# Proteins labelled by the tellurium isoprenoid probe C15TeOPP in human AML-3 leukemia cells, compared with FPP-treated cells

AML-3 human acute myeloid leukemia cells were given C15TeOPP for 24 h, a fifteen-carbon isoprenoid diphosphate carrying a tellurophene ring. It behaves as a stand-in for geranylgeranyl diphosphate and is used by the geranylgeranyltransferases. After lysis, probe-tagged proteins were biotinylated by an oxidation-controlled tellurophene–alkyne cycloaddition, captured on NeutrAvidin beads and quantified by TMT. Cells treated with natural farnesyl diphosphate went through the same workflow and mark background binding.

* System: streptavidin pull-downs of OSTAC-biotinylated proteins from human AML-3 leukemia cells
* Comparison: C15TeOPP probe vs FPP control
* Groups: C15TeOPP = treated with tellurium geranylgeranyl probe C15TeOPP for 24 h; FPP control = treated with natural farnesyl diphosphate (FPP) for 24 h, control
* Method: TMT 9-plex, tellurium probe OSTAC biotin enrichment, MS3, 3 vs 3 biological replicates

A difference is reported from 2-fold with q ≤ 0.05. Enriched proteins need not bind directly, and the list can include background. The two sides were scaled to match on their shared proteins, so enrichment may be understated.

Of 1027 proteins tested, 20 were enriched.

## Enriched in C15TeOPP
* RHOA/RHOC (Transforming protein RhoA) | 9.2x
* RAB11A/RAB11B (Ras-related protein Rab-11A) | 8.9x
* RAP1B/RAP1BL (Ras-related protein Rap-1b) | 8.6x
* RAC1/RAC3 (Ras-related C3 botulinum toxin substrate 1) | 6.7x
* RAB14 (Ras-related protein Rab-14) | 6.4x
* GNG5 (Guanine nucleotide-binding protein G(I)/G(S)/G(O) subunit gamma-5) | 6.2x
* CDC42 (Cell division control protein 42 homolog) | 5.7x
* RAB10 (Ras-related protein Rab-10) | 5.5x
* RAC2 (Ras-related C3 botulinum toxin substrate 2) | 4.4x
* RAB2A/RAB2B (Ras-related protein Rab-2A) | 4.2x
* RAB7A (Ras-related protein Rab-7a) | 3.9x
* RAB1A (Ras-related protein Rab-1A) | 3.9x
* RAB27A (Ras-related protein Rab-27A) | 3.5x
* RAB32 (Ras-related protein Rab-32) | 3.5x
* RAB8A/RAB8B (Ras-related protein Rab-8A) | 3.4x
* RALA (Ras-related protein Ral-A) | 3.3x
* YKT6 (Synaptobrevin homolog YKT6) | 2.9x
* RHOG (Rho-related GTP-binding protein RhoG) | 2.5x
* RAP2B/RAP2A (Ras-related protein Rap-2b) | 2.2x
* RAB5C (Ras-related protein Rab-5C) | 2.1x

The enriched set consists largely of small GTPases that are geranylgeranylated. Rho-family members (RHOA, RAC1, RAC2, CDC42, RHOG) and RAP1B, RALA and the G-protein subunit GNG5 are substrates of geranylgeranyltransferase I. The many Rab proteins (RAB1A, RAB2A, RAB7A, RAB8A, RAB10, RAB11A, RAB14, RAB27A, RAB32, RAB5C) are substrates of Rab geranylgeranyltransferase. The fold values measure probe incorporation against nonspecific capture, not protein abundance.